**Human preterm infant intestinal organoid monolayers stimulated with LPS and flagellin versus untreated**

Monolayers of intestinal epithelial organoids derived from preterm infants were kept in an anaerobic co-culture system that recreates the gut's oxygen gradient. They were exposed for 3 hours to bacterial lipopolysaccharide (LPS) on the apical, luminal side and flagellin on the basolateral side, each at 100 ng/ml. LPS is sensed by TLR4 and flagellin by TLR5, and both receptors activate NF-κB and AP-1 inflammatory signalling. This combination was chosen as a model of gut epithelial inflammation relevant to the preterm gut.

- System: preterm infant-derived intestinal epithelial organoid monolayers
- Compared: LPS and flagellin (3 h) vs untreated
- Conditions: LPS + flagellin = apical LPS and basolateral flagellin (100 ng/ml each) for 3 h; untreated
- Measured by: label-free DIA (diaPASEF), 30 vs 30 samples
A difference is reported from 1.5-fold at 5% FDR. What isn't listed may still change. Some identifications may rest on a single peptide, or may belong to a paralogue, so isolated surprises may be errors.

Of 8182 proteins compared, 19 were higher and none lower in “LPS + flagellin” than in “untreated”.

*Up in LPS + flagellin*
CCL20 (C-C motif chemokine 20): 8.3-fold, 30/30 agree; CXCL8 (Interleukin-8): 4.4-fold, 11/11 agree; ICAM1 (Intercellular adhesion molecule 1): 4.2-fold, 25/27 agree; CXCL5 (C-X-C motif chemokine 5): 4.2-fold, 21/21 agree; SDC4 (Syndecan-4): 3.3-fold, 30/30 agree; BNIP5 (Protein BNIP5): 2.9-fold, 30/30 agree; CEBPD (CCAAT/enhancer-binding protein delta): 2.9-fold, 10/10 agree; ODC1 (Ornithine decarboxylase): 2.8-fold, 9/9 agree; BARX2 (Homeobox protein BarH-like 2): 2.2-fold, 12/14 agree; TNFAIP3 (Tumor necrosis factor alpha-induced protein 3): 2-fold, 30/30 agree; TNFSF15 (Tumor necrosis factor ligand superfamily member 15): 1.9-fold, 13/15 agree; SERPINA3 (Alpha-1-antichymotrypsin): 1.8-fold, 23/27 agree; SOX9 (Transcription factor SOX-9): 1.7-fold, 30/30 agree; IRAK2 (Interleukin-1 receptor-associated kinase-like 2): 1.6-fold, 26/26 agree; ATF3 (Cyclic AMP-dependent transcription factor ATF-3): 1.6-fold, 28/30 agree.
BCL3 (B-cell lymphoma 3 protein): 1.6-fold, 29/30 agree; SBNO2 (Protein strawberry notch homolog 2): 1.5-fold, 13/14 agree; ETV3 (ETS translocation variant 3): 1.5-fold, 27/30 agree; TRIM31 (E3 ubiquitin-protein ligase TRIM31): 1.5-fold, 28/30 agree.

The proteins that rise are classic targets of NF-κB signalling in epithelium: the chemokines CCL20 (8.3-fold), CXCL8 and CXCL5, the adhesion molecule ICAM1, and the feedback regulators TNFAIP3 (A20) and BCL3. Other increases include the TLR/IL-1 pathway kinase IRAK2, the cytokine TNFSF15 (TL1A), and the stress and early-response transcription factors CEBPD and ATF3.